SCFD1 – Sec1 family domain containing 1, Sus scrofa

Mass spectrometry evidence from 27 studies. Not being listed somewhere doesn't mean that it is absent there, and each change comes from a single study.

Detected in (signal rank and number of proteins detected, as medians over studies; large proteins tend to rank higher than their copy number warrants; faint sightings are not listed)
- pancreas: no. 670 of 6500 (2 studies, 640 to 700)
- pancreatic ductal organoids: no. 1000 of 8300 (1 study)
- stomach fundus: no. 640 of 2400 (1 study)
- stomach pylorus: no. 760 of 3000 (1 study)
- pituitary gland: no. 1100 of 6400 (1 study)
- artery: no. 650 of 2100 (1 study)
- duodenum: no. 850 of 3500 (1 study)
- endometrium: no. 1100 of 5100 (1 study)
- granulosa cells: no. 1000 of 3700 (2 studies, 890 to 1100)
- cecum: no. 1000 of 3500 (1 study)
- IPEC-J2 cells (Sus scrofa with Salmonella enterica): no. 830 of 2100 (1 study)
- heart: no. 930 of 2400 (1 study)
- anterior pituitary cells: no. 1600 of 6400 (1 study)
- proximal colon: no. 1200 of 3500 (1 study)
- IPEC-J2 cells: no. 940 of 2000 (1 study)
- left atrium: no. 1500 of 5200 (1 study)
- oocytes: no. 920 of 1700 (1 study)
- right atrium: no. 1600 of 5200 (1 study)
- right ventricle: no. 1600 of 5000 (1 study)
- distal colon: no. 1300 of 3200 (1 study)
- liver: no. 1800 of 5600 (1 study)
- lung: no. 1600 of 4200 (2 studies, 1300 to 1800)
- left ventricle: no. 1700 of 5000 (1 study)
- ileum: no. 1400 of 3300 (1 study)
- airway leukocytes: no. 1200 of 2400 (1 study)
- vocal fold: no. 1000 of 1600 (1 study)
- kidney: no. 1600 of 3300 (1 study)
- lung lower lobe: no. 1500 of 3200 (1 study)
- lung upper lobe: no. 1500 of 2900 (1 study)
- heart left ventricle: no. 1700 of 3500 (1 study)
- longissimus dorsi muscle: no. 2100 of 5100 (1 study)
- peripheral blood mononuclear cells: no. 1600 of 2800 (1 study)
- caudate nucleus: no. 2100 of 5100 (1 study)
- cerebral cortex: no. 2200 of 4600 (1 study)
- skeletal muscle: no. 1800 of 3000 (1 study)
- lung: no. 2300 of 4600 (1 study)

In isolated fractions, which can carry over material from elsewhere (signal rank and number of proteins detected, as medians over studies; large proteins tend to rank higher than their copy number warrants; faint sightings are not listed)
- artery, decellularized extracellular matrix: no. 430 of 2400 (1 study)
- gastric parietal cells, stimulation-associated vesicles: no. 580 of 2400 (1 study)
- gastric parietal cells, tubulovesicles: no. 660 of 2400 (1 study)